COX6B1 Cytochrome c oxidase subunit 6B1, Homo sapiens (entries 1 to 248 of 992)

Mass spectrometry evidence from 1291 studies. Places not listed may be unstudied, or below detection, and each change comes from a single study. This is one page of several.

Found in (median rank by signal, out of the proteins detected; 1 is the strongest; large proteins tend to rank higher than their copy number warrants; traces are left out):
cultured adipocytes	rank 28 of 6000 (1 study)
interventricular septum	rank 44 of 5400 (1 study)
motor cortex	rank 33 of 3000 (1 study)
mobilized peripheral blood CD34+ cells	rank 63 of 8300 (1 study)
leukemic stem/progenitor cells	rank 66 of 7800 (1 study)
heart left ventricle	rank 91 of 3100 (5 studies, 45 to 560)
stem cell-derived islets	rank 130 of 4700 (1 study)
pheochromocytoma cells	rank 120 of 3600 (1 study)
jejunal enterocytes	rank 170 of 6200 (1 study)
left ventricle	rank 160 of 5000 (5 studies, 43 to 340)
jejunal mucosa	rank 190 of 6400 (1 study)
HepaRG cells	rank 120 of 2200 (3 studies, 61 to 280)
amniotic fluid cells	rank 140 of 2700 (1 study)
type 1 skeletal muscle fibers	rank 120 of 1900 (1 study)
right atrial appendage	rank 180 of 3900 (1 study)
left atrium	rank 210 of 5300 (1 study)
myocardium	rank 160 of 2800 (1 study)
OVCAR-3 cells	rank 270 of 7300 (3 studies, 99 to 2700)
intestine	rank 140 of 2200 (1 study)
bone marrow plasma cells	rank 220 of 4900 (2 studies, 83 to 370)
amygdala	rank 140 of 1700 (1 study)
heart	rank 180 of 2800 (5 studies, 57 to 360)
Flp-In 293 cells	rank 300 of 7700 (1 study)
hippocampal graft (Homo sapiens with Mus musculus)	rank 310 of 7600 (1 study)
left ventricle myocardium	rank 190 of 2700 (3 studies, 84 to 690)
right atrium	rank 270 of 5200 (2 studies, 200 to 340)
induced hepatocytes	rank 280 of 5900 (1 study)
tumor pericytes	rank 290 of 5600 (1 study)
mature monocyte-derived dendritic cells (Homo sapiens with human herpesvirus 2)	rank 250 of 3800 (1 study)
lung adenocarcinoma cells	rank 340 of 7100 (2 studies, 180 to 500)
cardiac organoids	rank 290 of 5200 (2 studies, 180 to 400)
SK-N-BE(2)-C cells	rank 290 of 4700 (1 study)
parietal cortex	rank 260 of 3700 (1 study)
colon goblet cells	rank 360 of 6800 (1 study)
KCNR cells	rank 420 of 8700 (1 study)
monocyte-derived mature dendritic cells (Homo sapiens with Human alphaherpesvirus 2)	rank 280 of 3900 (1 study)
OV231 cells	rank 380 of 7200 (1 study)
occipital cortex	rank 290 of 3800 (1 study)
QBI-293 cells	rank 390 of 7000 (1 study)
HEK293 Flp-In cells	rank 430 of 8400 (1 study)
pancreatic ductal adenocarcinoma xenograft (Homo sapiens with Mus musculus)	rank 260 of 2800 (1 study)
SK-MEL-239 cells	rank 330 of 4700 (1 study)
SK-BR-3 cells	rank 320 of 4500 (2 studies, 180 to 470)
B-ALL cells	rank 210 of 1800 (1 study)
iPSC-derived macrophages	rank 360 of 5300 (3 studies, 200 to 3200)
monocyte-derived mature dendritic cells (Homo sapiens with Human alphaherpesvirus 1)	rank 310 of 3900 (1 study)
mature monocyte-derived dendritic cells (Homo sapiens with human herpesvirus 1)	rank 310 of 3800 (1 study)
gastric cancer cell lines	rank 450 of 7500 (1 study)
temporal lobe	rank 320 of 3800 (1 study)
VL-17A cells	rank 420 of 6100 (1 study)
EBC-1 cells	rank 380 of 5000 (2 studies, 340 to 420)
WM239A cells	rank 470 of 7200 (1 study)
SEM cells	rank 500 of 8100 (1 study)
substantia nigra	rank 390 of 4800 (3 studies, 200 to 880)
head and neck squamous cell carcinoma tumor	rank 540 of 9200 (1 study)
colorectal adenoma	rank 410 of 5200 (2 studies, 170 to 650)
brain	rank 400 of 4700 (5 studies, 150 to 1600)
umbilical cord blood	rank 280 of 2200 (1 study)
Mast97 cells	rank 560 of 8700 (1 study)
double-positive cells	rank 460 of 5800 (1 study)
HEL cells	rank 460 of 5500 (1 study)
valve interstitial cells	rank 540 of 7600 (1 study)
MAST109 cells	rank 580 of 8700 (1 study)
monocyte-derived mature dendritic cells	rank 390 of 3900 (1 study)
chronic lymphocytic leukemia cells	rank 390 of 3800 (3 studies, 380 to 1900)
perirhinal cortex	rank 440 of 4900 (1 study)
Purkinje cells	rank 370 of 3400 (1 study)
neurons	rank 490 of 5800 (1 study)
Merkel cell carcinoma xenograft tumor (Homo sapiens with Mus musculus)	rank 670 of 11000 (1 study)
neural retina	rank 190 of 810 (1 study)
mature monocyte-derived dendritic cells	rank 410 of 3800 (1 study)
soleus muscle	rank 460 of 4700 (2 studies, 410 to 500)
occipital artery	rank 440 of 4200 (1 study)
cerebral cortex	rank 500 of 5500 (5 studies, 350 to 1300)
hippocampus	rank 440 of 4100 (4 studies, 260 to 580)
LNCaP AI cells	rank 570 of 6700 (1 study)
CA1 region of hippocampus	rank 500 of 5300 (1 study)
H1944 cells	rank 360 of 2700 (1 study)
jejunal enteroids	rank 600 of 6700 (1 study)
circulating osteoprogenitor cells	rank 390 of 2900 (1 study)
peripheral blood leukocytes	rank 460 of 4100 (1 study)
germinal vesicle oocytes	rank 570 of 6000 (1 study)
kidney tubulointerstitium	rank 620 of 6800 (1 study)
kidney cortex	rank 510 of 4600 (2 studies, 400 to 630)
type 2 skeletal muscle fibers	rank 330 of 1900 (1 study)
adipose-derived stem cells	rank 420 of 3100 (1 study)
memory T cells	rank 560 of 5500 (1 study)
cardiac microtissue	rank 440 of 3300 (1 study)
entorhinal cortex	rank 540 of 4800 (1 study)
pluripotent stem cells	rank 590 of 5600 (1 study)
peripheral blood AML blasts	rank 590 of 5500 (1 study)
PeTa cells	rank 490 of 3700 (1 study)
PANC-1 and stellate cell co-culture	rank 380 of 2200 (1 study)
RPMI-8226 cells	rank 570 of 4900 (3 studies, 430 to 960)
MEG-01 cells	rank 700 of 7300 (2 studies, 660 to 740)
cerebellum	rank 500 of 3700 (5 studies, 190 to 870)
CuFi-5 cells	rank 500 of 3700 (1 study)
H460 cells	rank 570 of 4800 (2 studies, 420 to 720)
frontal cortex	rank 490 of 3500 (6 studies, 340 to 930)
right ventricle myocardium	rank 430 of 2600 (1 study)
HPNE cells	rank 600 of 4900 (1 study)
2-cell embryo	rank 670 of 6100 (1 study)
CD4+ T cells	rank 750 of 7700 (3 studies, 610 to 1700)
proximal tubular epithelial cells	rank 690 of 6400 (1 study)
epidermis of skin equivalent	rank 540 of 3700 (1 study)
aortic endothelial cells	rank 820 of 8600 (1 study)
kidney organoids	rank 550 of 3800 (2 studies, 490 to 610)
temporal artery	rank 580 of 4200 (1 study)
skeletal muscle	rank 410 of 2100 (17 studies, middle half 220 to 520)
skull bone marrow	rank 590 of 4300 (1 study)
endothelial colony forming cells	rank 810 of 8300 (1 study)
H1975 cells	rank 490 of 3000 (1 study)
CD34+ hematopoietic stem/progenitor cells	rank 750 of 7000 (1 study)
neural progenitor cells	rank 730 of 6500 (4 studies, 480 to 1000)
hTERT RPE-1 cells	rank 770 of 7100 (3 studies, 340 to 3100)
MOLM-13 cells	rank 630 of 4800 (4 studies, 350 to 1300)
lung endothelial cells	rank 840 of 8500 (1 study)
QH cells	rank 540 of 3500 (1 study)
BT12 cells	rank 440 of 2400 (1 study)
IMR-32 cells	rank 520 of 3200 (1 study)
HK-2 cells	rank 630 of 4600 (2 studies, 430 to 830)
frontal lobe	rank 500 of 3000 (1 study)
iPSC-derived midbrain dopaminergic neurons	rank 770 of 6800 (2 studies, 320 to 1200)
muscle-tendon tissue	rank 510 of 3000 (1 study)
A549-ACE2 cells (Homo sapiens with Severe acute respiratory syndrome-related coronavirus)	rank 700 of 5700 (1 study)
kidney endothelial cells	rank 860 of 8500 (1 study)
thyroid	rank 410 of 1900 (3 studies, 300 to 420)
buccal epithelial cells	rank 200 of 440 (1 study)
DKFZ-BT66 cells	rank 710 of 5700 (1 study)
HEK293T cells (Homo sapiens with Severe acute respiratory syndrome coronavirus 2)	rank 680 of 5200 (1 study)
A2780 cells	rank 740 of 6100 (4 studies, 580 to 2300)
dental pulp stem cells	rank 630 of 4400 (1 study)
chorionic villus	rank 250 of 680 (1 study)
143B cells	rank 640 of 4500 (1 study)
bone marrow mesenchymal progenitor cells	rank 560 of 3500 (1 study)
MD55A3 cells	rank 840 of 7700 (1 study)
ileum	rank 570 of 3500 (1 study)
retina	rank 620 of 4100 (2 studies, 270 to 970)
urinary bladder	rank 650 of 4600 (1 study)
aortic smooth muscle cells	rank 700 of 5300 (1 study)
kidney	rank 540 of 3100 (8 studies, middle half 400 to 690)
PEO1 cells	rank 770 of 6300 (1 study)
BE(2)-C cells	rank 720 of 5400 (2 studies, 580 to 870)
A375R cells	rank 740 of 5600 (1 study)
HEK293A cells	rank 650 of 4400 (1 study)
transplanted colon organoids	rank 680 of 4700 (1 study)
colon organoids	rank 690 of 4800 (2 studies, 300 to 1100)
intestinal organoid monolayers (Homo sapiens with microbial community)	rank 790 of 6300 (1 study)
HUVEC-CS cells	rank 760 of 5900 (1 study)
lung microvascular endothelial cells	rank 680 of 4600 (1 study)
craniopharyngioma	rank 600 of 3600 (1 study)
ReN-derived astrocytes	rank 480 of 2300 (1 study)
MFM223 and MDA-MB-231 cells	rank 840 of 6900 (1 study)
left atrial appendage	rank 470 of 2200 (1 study)
brain endothelial cells	rank 930 of 8500 (1 study)
metastatic pancreatic ductal adenocarcinoma tumor	rank 840 of 7000 (1 study)
regulatory T cells	rank 560 of 3100 (1 study)
medulloblastoma	rank 890 of 7700 (2 studies, 640 to 1100)
colorectal cancer organoids	rank 810 of 6200 (3 studies, 110 to 4100)
MV4-11 cells	rank 820 of 6300 (6 studies, 600 to 1500)
adrenal medulla	rank 510 of 2400 (1 study)
liver endothelial cells	rank 950 of 8400 (1 study)
skin organoid epidermis	rank 870 of 7100 (1 study)
air-liquid interface bronchial epithelial cultures (Homo sapiens with Rhinovirus C)	rank 460 of 1900 (1 study)
thymus	rank 580 of 3100 (1 study)
dermis	rank 410 of 1500 (2 studies, 340 to 490)
adrenal gland	rank 840 of 6300 (3 studies, 520 to 3200)
CD4+ CAR-T cells	rank 760 of 5100 (1 study)
H9 embryonic stem cells	rank 720 of 4600 (1 study)
cardiac endothelial cells	rank 970 of 8400 (1 study)
colorectal tumor	rank 680 of 4000 (5 studies, 300 to 1000)
mesenchymal stem cells	rank 840 of 6300 (3 studies, 700 to 3700)
OPM-2 cells	rank 970 of 8100 (1 study)
prefrontal cortex	rank 760 of 5000 (2 studies, 640 to 880)
LUHMES cells	rank 740 of 4700 (2 studies, 620 to 870)
paraganglioma	rank 640 of 3500 (1 study)
iPSC-derived cardiomyocytes	rank 850 of 6100 (6 studies, 400 to 3400)
RH36 cells	rank 710 of 4300 (1 study)
SH-SY5Y cells	rank 920 of 7100 (14 studies, middle half 590 to 1200)
Panc-1 cells	rank 820 of 5600 (8 studies, middle half 570 to 1100)
CD34+ bone marrow cells	rank 710 of 4100 (1 study)
aortic valve	rank 690 of 3800 (1 study)
naive T cells	rank 820 of 5400 (1 study)
NCI-H23 cells	rank 820 of 5400 (2 studies, 320 to 1300)
HPAF-II cells	rank 580 of 2700 (3 studies, 320 to 1200)
NBL-S cells	rank 700 of 3900 (1 study)
endometrium	rank 710 of 4000 (1 study)
diffuse intrinsic pontine glioma cells	rank 570 of 2600 (1 study)
vertebra	rank 860 of 5700 (1 study)
SK-N-SH cells	rank 660 of 3300 (1 study)
KM12 cells	rank 930 of 6700 (1 study)
pancreatic tumor	rank 810 of 5100 (4 studies, 250 to 1300)
peripheral blood leukemia cells	rank 860 of 5600 (3 studies, 590 to 980)
small intestine epithelium	rank 340 of 890 (1 study)
appendix	rank 520 of 2000 (1 study)
placental villi (Homo sapiens with Zika virus)	rank 660 of 3200 (1 study)
HSMM-C3 cells	rank 740 of 4100 (1 study)
platelets	rank 620 of 2800 (6 studies, 400 to 980)
placental villi	rank 670 of 3200 (1 study)
ascending colon	rank 560 of 2300 (1 study)
AMO-1 cells	rank 740 of 3900 (2 studies, 700 to 780)
AML cells	rank 920 of 6000 (3 studies, 290 to 4500)
articular chondrocytes	rank 1000 of 7200 (1 study)
primary hepatocytes	rank 830 of 4900 (3 studies, 120 to 1200)
H4 cells	rank 850 of 5100 (1 study)
HEK293 cells	rank 920 of 6000 (45 studies, middle half 550 to 1700)
organotypic epidermis	rank 980 of 6700 (1 study)
induced neurons	rank 920 of 5900 (5 studies, 600 to 2000)
prostate cancer organoids	rank 1000 of 7100 (1 study)
EOL-1 cells	rank 920 of 5900 (1 study)
white matter	rank 610 of 2600 (5 studies, 370 to 1300)
DKFZ-BT40 cells	rank 910 of 5600 (1 study)
Huh7 xenograft tumor (Homo sapiens with Mus musculus)	rank 800 of 4400 (1 study)
acute myeloid leukemia cells	rank 800 of 4300 (1 study)
conventional CD4+ T cells	rank 660 of 3000 (1 study)
HEK293T cells	rank 890 of 5300 (41 studies, middle half 610 to 2200)
premotor cortex	rank 740 of 3700 (1 study)
pancreatic islets	rank 840 of 4700 (3 studies, 240 to 1300)
MCF7 cells	rank 800 of 4200 (33 studies, middle half 470 to 1200)
liver metastasis	rank 1000 of 7000 (1 study)
pelvis	rank 910 of 5400 (1 study)
LP-1 cells	rank 1100 of 8100 (1 study)
rectal cancer	rank 780 of 4000 (1 study)
brain microvascular endothelial cells	rank 870 of 4900 (5 studies, 740 to 2600)
OV81.2 cells	rank 1100 of 7200 (1 study)
patient-derived tumoroids	rank 1000 of 6600 (1 study)
H441 cells	rank 1100 of 7600 (3 studies, 450 to 1200)
iPSC-derived microglia	rank 1000 of 6500 (3 studies, 490 to 2400)
HSB-2 cells	rank 720 of 3300 (1 study)
embryonic stem cells	rank 1100 of 7100 (6 studies, 620 to 4700)
brainstem organoids	rank 690 of 3000 (1 study)
blastocyst	rank 960 of 5800 (1 study)
induced pluripotent stem cells	rank 1100 of 7300 (16 studies, middle half 740 to 2700)
melanoma	rank 1100 of 7300 (3 studies, 730 to 2400)
CD4+CCR6+ T cells	rank 900 of 5000 (1 study)
22Rv1 cells	rank 920 of 5100 (7 studies, 190 to 2600)
astrocytes	rank 820 of 4000 (3 studies, 570 to 2200)
saliva	rank 450 of 1200 (1 study)
keratinocytes	rank 830 of 4100 (4 studies, 510 to 2900)
medulloblastoma tumor	rank 1200 of 8300 (1 study)
blood outgrowth endothelial cells	rank 1200 of 8300 (1 study)
C3A cells	rank 770 of 3400 (1 study)
THP-1 cells (Homo sapiens with Semliki Forest virus)	rank 920 of 4900 (1 study)
adipocytes	rank 810 of 3700 (2 studies, 300 to 1300)
SW48 cells	rank 770 of 3400 (1 study)
skin	rank 780 of 3400 (9 studies, middle half 640 to 1400)
UT-7 cells	rank 1000 of 5900 (1 study)
LNCaP cells	rank 1000 of 6100 (6 studies, 400 to 1600)